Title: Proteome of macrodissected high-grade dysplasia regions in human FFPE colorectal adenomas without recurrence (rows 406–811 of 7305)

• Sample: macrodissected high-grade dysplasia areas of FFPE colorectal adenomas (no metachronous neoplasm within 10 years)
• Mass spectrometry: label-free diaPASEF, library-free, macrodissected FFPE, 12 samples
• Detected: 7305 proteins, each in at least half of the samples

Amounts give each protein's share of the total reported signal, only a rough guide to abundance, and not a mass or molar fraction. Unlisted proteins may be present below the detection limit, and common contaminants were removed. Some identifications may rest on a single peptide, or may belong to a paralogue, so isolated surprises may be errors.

PCBP2 [Q15366]: 0.049%; RBMX [P38159]: 0.049%; SF3B2 [Q13435]: 0.049%; UCHL3 [P15374]: 0.049%; SRRM2 [Q9UQ35]: 0.048%; ITGB6 [P18564]: 0.048%; VDAC2 [P45880]: 0.048%; RPL22 [P35268]: 0.048%.
HYOU1 [Q9Y4L1]: 0.048%; ME2 [P23368]: 0.048%; IDH3A [P50213]: 0.048%; COL4A2 [P08572]: 0.048%; IARS1 [P41252]: 0.048%; PRKAR2A [P13861]: 0.047%; LAMP2 [P13473]: 0.047%; LMNB2 [Q03252]: 0.047%.
GPX2 [P18283]: 0.047%; DMBT1 [Q9UGM3]: 0.047%; RAB6A [P20340]: 0.047%; RAN [P62826]: 0.047%; COPG1 [Q9Y678]: 0.047%; AKR7A2 [O43488]: 0.047%; CSTB [P04080]: 0.047%; SLC12A2 [P55011]: 0.047%.
CPNE3 [O75131]: 0.047%; CTNND1 [O60716]: 0.046%; PDIA6 [Q15084]: 0.046%; CCT3 [P49368]: 0.046%; PDHB [P11177]: 0.046%; DDX17 [Q92841]: 0.046%; DNM2 [P50570]: 0.046%; CANX [P27824]: 0.046%.
RBM3 [P98179]: 0.046%; AKR1C3 [P42330]: 0.045%; RNASE2 [P10153]: 0.045%; CAPNS1 [P04632]: 0.045%; C3 [P01024]: 0.045%; CAPG [P40121]: 0.045%; A2M [P01023]: 0.045%; ATAD3A [Q9NVI7]: 0.045%.
NIPSNAP1 [Q9BPW8]: 0.045%; DHX15 [O43143]: 0.045%; IGHG2 [P01859]: 0.045%; APEX1 [P27695]: 0.045%; NUDT21 [O43809]: 0.045%; FDPS [P14324]: 0.045%; FKBP4 [Q02790]: 0.044%; SSR4 [P51571]: 0.044%.
ECH1 [Q13011]: 0.044%; DLD [P09622]: 0.044%; G3BP1 [Q13283]: 0.044%; ESD [P10768]: 0.044%; ARPC2 [O15144]: 0.044%; SOD3 [P08294]: 0.043%; HDGF [P51858]: 0.043%; ACAA2 [P42765]: 0.043%.
EPB41L2 [O43491]: 0.043%; DEK [P35659]: 0.043%; PABPC1 [P11940]: 0.043%; HNRNPA3 [P51991]: 0.043%; RPN2 [P04844]: 0.043%; SRSF1 [Q07955]: 0.043%; RBM14 [Q96PK6]: 0.043%; ABHD14B [Q96IU4]: 0.042%.
RPS16 [P62249]: 0.042%; RPL15 [P61313]: 0.042%; TAGLN [Q01995]: 0.042%; FGB [P02675]: 0.042%; ECI1 [P42126]: 0.042%; PGAM1 [P18669]: 0.042%; CORO1B [Q9BR76]: 0.042%; ATP5ME [P56385]: 0.042%.
CALD1 [Q05682]: 0.041%; SFN [P31947]: 0.041%; RBBP7 [Q16576]: 0.041%; RAB7A [P51149]: 0.041%; PTMA [P06454]: 0.041%; DARS1 [P14868]: 0.041%; PEBP1 [P30086]: 0.041%; RPL18 [Q07020]: 0.041%.
ARF5 [P84085]: 0.041%; SNRPD2 [P62316]: 0.041%; AHNAK [Q09666]: 0.041%; PRKCSH [P14314]: 0.041%; GORASP2 [Q9H8Y8]: 0.041%; RPS28 [P62857]: 0.041%; NME2 [P22392]: 0.041%; ETF1 [P62495]: 0.04%.
MTCH2 [Q9Y6C9]: 0.04%; TLN1 [Q9Y490]: 0.04%; VARS1 [P26640]: 0.04%; PPA2 [Q9H2U2]: 0.04%; CDC37 [Q16543]: 0.04%; DCXR [Q7Z4W1]: 0.04%; MACROH2A1 [O75367]: 0.04%; QARS1 [P47897]: 0.04%.
ARPC5 [O15511]: 0.04%; XRCC5 [P13010]: 0.04%; GCDH [Q92947]: 0.04%; PPP2CB [P62714]: 0.04%; TSPO [P30536]: 0.04%; CSE1L [P55060]: 0.04%; IGLC2 [P0DOY2]: 0.04%; GFUS [Q13630]: 0.04%.
AGR3 [Q8TD06]: 0.04%; ATP2A2 [P16615]: 0.039%; LGALS9 [O00182]: 0.039%; BAX [Q07812]: 0.039%; WASF2 [Q9Y6W5]: 0.039%; PSMA5 [P28066]: 0.039%; MATR3 [P43243]: 0.039%; FKBP2 [P26885]: 0.039%.
SSR1 [P43307]: 0.039%; CFL1 [P23528]: 0.038%; OLFM4 [Q6UX06]: 0.038%, seen in 11 of 12; RPLP0 [P05388]: 0.038%; CAPN2 [P17655]: 0.038%; WARS1 [P23381]: 0.038%; CDK1 [P06493]: 0.038%; MRPL19 [P49406]: 0.038%.
CLCA1 [A8K7I4]: 0.038%, seen in 10 of 12; IGHG4 [P01861]: 0.038%; ATP5F1D [P30049]: 0.038%; DAD1 [P61803]: 0.038%; GET3 [O43681]: 0.038%; PCCA [P05165]: 0.038%; DECR1 [Q16698]: 0.038%; ILF3 [Q12906]: 0.037%.
SURF4 [O15260]: 0.037%; TUBB2A [Q13885]: 0.037%; SCARB2 [Q14108]: 0.037%; MTHFD1 [P11586]: 0.037%; HNRNPUL2 [Q1KMD3]: 0.037%; ASS1 [P00966]: 0.037%; SF3B3 [Q15393]: 0.037%; MAL2 [Q969L2]: 0.037%.
CAD [P27708]: 0.037%; CYB5B [O43169]: 0.037%; PTBP1 [P26599]: 0.037%; NSF [P46459]: 0.037%; SNAP23 [O00161]: 0.037%; MAP4 [P27816]: 0.037%; ATP5PD [O75947]: 0.036%; NDUFA13 [Q9P0J0]: 0.036%.
MOGS [Q13724]: 0.036%; EIF2S1 [P05198]: 0.036%; ACTG2 [P63267]: 0.036%; NHERF1 [O14745]: 0.036%; FBLL1 [A6NHQ2]: 0.036%, seen in 10 of 12; TALDO1 [P37837]: 0.036%; CAP1 [Q01518]: 0.036%; HSD17B4 [P51659]: 0.036%.
CST3 [P01034]: 0.036%; ACTR3 [P61158]: 0.036%; DCTPP1 [Q9H773]: 0.036%; PAICS [P22234]: 0.036%; TPP1 [O14773]: 0.036%; NASP [P49321]: 0.036%; TAF15 [Q92804]: 0.036%; LMAN2 [Q12907]: 0.035%.
RALY [Q9UKM9]: 0.035%; UGDH [O60701]: 0.035%; LRRC47 [Q8N1G4]: 0.035%; NCEH1 [Q6PIU2]: 0.035%; ACADVL [P49748]: 0.035%; ELAVL1 [Q15717]: 0.035%; MAPRE1 [Q15691]: 0.035%; MARCKSL1 [P49006]: 0.035%.
RPS25 [P62851]: 0.035%; AK3 [Q9UIJ7]: 0.035%; MYO1C [O00159]: 0.035%; SRSF2 [Q01130]: 0.035%; DCPS [Q96C86]: 0.035%; RPS12 [P25398]: 0.035%; AFG3L2 [Q9Y4W6]: 0.035%; MCM5 [P33992]: 0.034%.
GUSB [P08236]: 0.034%; RPE [Q96AT9]: 0.034%; YWHAH [Q04917]: 0.034%; ACADS [P16219]: 0.034%; PSMB6 [P28072]: 0.034%; PDXK [O00764]: 0.034%; RUVBL2 [Q9Y230]: 0.034%; ARL6IP5 [O75915]: 0.034%.
MTDH [Q86UE4]: 0.034%; MDH1 [P40925]: 0.034%; GPD2 [P43304]: 0.034%; DES [P17661]: 0.034%; PCCB [P05166]: 0.034%; PARP1 [P09874]: 0.034%; EIF3A [Q14152]: 0.034%; LBR [Q14739]: 0.034%.
S100A9 [P06702]: 0.034%; PREP [P48147]: 0.033%; MCU [Q8NE86]: 0.033%; ERP44 [Q9BS26]: 0.033%; PCNA [P12004]: 0.033%; NPEPPS [P55786]: 0.033%; TPSB2/TPSAB1 [P20231]: 0.033%; ACAT1 [P24752]: 0.033%.
SDHA [P31040]: 0.033%; TAPBP [O15533]: 0.033%; PNP [P00491]: 0.033%; LPP [Q93052]: 0.033%; MRRF [Q96E11]: 0.033%; SOD2 [P04179]: 0.033%; ATP5MF [P56134]: 0.032%; HSDL2 [Q6YN16]: 0.032%.
BSG [P35613]: 0.032%; MAT2A [P31153]: 0.032%; RPS15A [P62244]: 0.032%; CCT4 [P50991]: 0.032%; EMILIN1 [Q9Y6C2]: 0.032%; SDHB [P21912]: 0.032%; UGGT1 [Q9NYU2]: 0.032%; PKP2 [Q99959]: 0.032%.
B2M [P61769]: 0.032%; RAB1A [P62820]: 0.032%; LMO7 [Q8WWI1]: 0.032%; NDUFV1 [P49821]: 0.032%; ASL [P04424]: 0.032%; ALDH6A1 [Q02252]: 0.032%; GPX1 [P07203]: 0.031%; ZYX [Q15942]: 0.031%.
BCAP31 [P51572]: 0.031%; PGD [P52209]: 0.031%; RDH13 [Q8NBN7]: 0.031%; GALM [Q96C23]: 0.031%; SF1 [Q15637]: 0.031%; DPP3 [Q9NY33]: 0.031%; PSMB9 [P28065]: 0.031%; BDH1 [Q02338]: 0.031%.
MYG1 [Q9HB07]: 0.031%; SEPTIN9 [Q9UHD8]: 0.031%; MCTS1 [Q9ULC4]: 0.031%; LMAN1 [P49257]: 0.031%; PSMD5 [Q16401]: 0.031%; TPD52L2 [O43399]: 0.031%; HPRT1 [P00492]: 0.031%; GMPS [P49915]: 0.031%.
RAB2A [P61019]: 0.031%; PMPCA [Q10713]: 0.031%; SPCS2 [Q15005]: 0.031%; SLC2A1 [P11166]: 0.031%; DNM1L [O00429]: 0.03%; MARCKS [P29966]: 0.03%; SARNP [P82979]: 0.03%; PSPC1 [Q8WXF1]: 0.03%.
GCN1 [Q92616]: 0.03%; CTSZ [Q9UBR2]: 0.03%; NANS [Q9NR45]: 0.03%; NDUFA10 [O95299]: 0.03%; TCERG1 [O14776]: 0.03%; APOA2 [P02652]: 0.03%; CPNE1 [Q99829]: 0.03%; ISOC2 [Q96AB3]: 0.03%.
CSRP1 [P21291]: 0.03%; TRAPPC3 [O43617]: 0.03%; NUP93 [Q8N1F7]: 0.03%; CYRIB [Q9NUQ9]: 0.03%; AZU1 [P20160]: 0.03%; EFHD2 [Q96C19]: 0.029%; SRSF3 [P84103]: 0.029%; SAMHD1 [Q9Y3Z3]: 0.029%.
VPS35 [Q96QK1]: 0.029%; LGALS3BP [Q08380]: 0.029%; UQCRC2 [P22695]: 0.029%; LETM1 [O95202]: 0.029%; HPX [P02790]: 0.029%; DNPEP [Q9ULA0]: 0.029%; DDRGK1 [Q96HY6]: 0.029%; SNX2 [O60749]: 0.029%.
TUBB6 [Q9BUF5]: 0.029%; MCM7 [P33993]: 0.029%; LAP3 [P28838]: 0.029%; COPB1 [P53618]: 0.029%; CHCHD3 [Q9NX63]: 0.029%; H3C1/H3-3A/H3C15 [P68431]: 0.029%; HADHA [P40939]: 0.029%; PSMA3 [P25788]: 0.029%.
ATP1B1 [P05026]: 0.029%; ILF2 [Q12905]: 0.029%; AIFM1 [O95831]: 0.029%; NDUFS3 [O75489]: 0.029%; CISD2 [Q8N5K1]: 0.029%; SNRPB [P14678]: 0.029%; PDCD10 [Q9BUL8]: 0.029%; COL12A1 [Q99715]: 0.028%.
GHITM [Q9H3K2]: 0.028%; UBE2M [P61081]: 0.028%; CHMP4B [Q9H444]: 0.028%; S100A4 [P26447]: 0.028%; EPRS1 [P07814]: 0.028%; CYP2S1 [Q96SQ9]: 0.028%; PGM3 [O95394]: 0.028%; RPL28 [P46779]: 0.028%.
SRM [P19623]: 0.028%; GNAI3 [P08754]: 0.028%; FXR1 [P51114]: 0.028%; EIF3B [P55884]: 0.028%; CASP1 [P29466]: 0.028%; S100A8 [P05109]: 0.028%; TP53I3 [Q53FA7]: 0.028%; KRAS [P01116]: 0.028%.
SBDS [Q9Y3A5]: 0.028%; STMN1 [P16949]: 0.028%; RARS1 [P54136]: 0.028%; NUCB1 [Q02818]: 0.028%; LAMB1 [P07942]: 0.028%; EIF5A [P63241]: 0.027%; VAT1 [Q99536]: 0.027%; TNC [P24821]: 0.027%.
PPP1CA [P62136]: 0.027%; ACOT1 [Q86TX2]: 0.027%; GRB2 [P62993]: 0.027%; NAGK [Q9UJ70]: 0.027%; PGM2 [Q96G03]: 0.027%; RPL38 [P63173]: 0.027%; DIABLO [Q9NR28]: 0.027%; HLA-C [P10321]: 0.027%.
TOMM20 [Q15388]: 0.027%; TTC38 [Q5R3I4]: 0.027%; STT3B [Q8TCJ2]: 0.027%; HSPG2 [P98160]: 0.027%; ACY1 [Q03154]: 0.027%; EMD [P50402]: 0.027%; ARPC3 [O15145]: 0.027%; DIAPH2 [O60879]: 0.027%.
EIF3C [Q99613]: 0.027%; CSTF2 [P33240]: 0.027%; NQO1 [P15559]: 0.027%; LRRC59 [Q96AG4]: 0.027%; ABCB10 [Q9NRK6]: 0.027%; RPL27 [P61353]: 0.027%; SEPTIN7 [Q16181]: 0.026%; SCAMP2 [O15127]: 0.026%.
RCN1 [Q15293]: 0.026%; RPS19 [P39019]: 0.026%; ACSS1 [Q9NUB1]: 0.026%; SPR [P35270]: 0.026%; ANP32B [Q92688]: 0.026%; TMX1 [Q9H3N1]: 0.026%; SLC4A1 [P02730]: 0.026%; PSMB8 [P28062]: 0.026%.
NDRG1 [Q92597]: 0.026%; MARS1 [P56192]: 0.026%; SNRPA1 [P09661]: 0.026%; PSMD6 [Q15008]: 0.026%; PAK1 [Q13153]: 0.026%; CHDH [Q8NE62]: 0.026%; LEMD2 [Q8NC56]: 0.026%; CCAR1 [Q8IX12]: 0.026%.
CTBP1 [Q13363]: 0.026%; EML4 [Q9HC35]: 0.026%; MCCC2 [Q9HCC0]: 0.026%; PHGDH [O43175]: 0.026%; RMDN3 [Q96TC7]: 0.026%; RAD23B [P54727]: 0.026%; HK2 [P52789]: 0.026%; NACA [E9PAV3]: 0.026%.
DSTN [P60981]: 0.026%; ARHGAP1 [Q07960]: 0.026%; ANXA7 [P20073]: 0.026%; VWA5A [O00534]: 0.026%; UBQLN1 [Q9UMX0]: 0.026%; NAT10 [Q9H0A0]: 0.026%; LTA4H [P09960]: 0.026%; COL18A1 [P39060]: 0.026%.
HNRNPDL [O14979]: 0.026%; STAT1 [P42224]: 0.026%; EIF4G1 [Q04637]: 0.026%; TWF1 [Q12792]: 0.026%; PSME2 [Q9UL46]: 0.026%; NOP56 [O00567]: 0.026%; CYB5R3 [P00387]: 0.026%; FARSB [Q9NSD9]: 0.025%.
FTL [P02792]: 0.025%; NDUFB4 [O95168]: 0.025%; USP5 [P45974]: 0.025%; ARCN1 [P48444]: 0.025%; FBL [P22087]: 0.025%; GALK2 [Q01415]: 0.025%; RALA [P11233]: 0.025%; C1QBP [Q07021]: 0.025%.
RABL6 [Q3YEC7]: 0.025%; FAM162A [Q96A26]: 0.025%; HNRNPAB [Q99729]: 0.025%; AGA [P20933]: 0.025%; ABHD11 [Q8NFV4]: 0.025%; MAGT1 [Q9H0U3]: 0.025%; HSPA4 [P34932]: 0.025%; GTF2I [P78347]: 0.025%.
CRYZ [Q08257]: 0.025%; PLS1 [Q14651]: 0.025%; PMPCB [O75439]: 0.025%; NUTF2 [P61970]: 0.025%; EPS8L2 [Q9H6S3]: 0.025%; PGM1 [P36871]: 0.025%; ESRP1 [Q6NXG1]: 0.025%; TPRN [Q4KMQ1]: 0.025%.
ITGA2 [P17301]: 0.025%; DDX21 [Q9NR30]: 0.025%; RAP1A [P62834]: 0.025%; AP2A1 [O95782]: 0.025%; RPRD1B [Q9NQG5]: 0.025%; CLINT1 [Q14677]: 0.025%.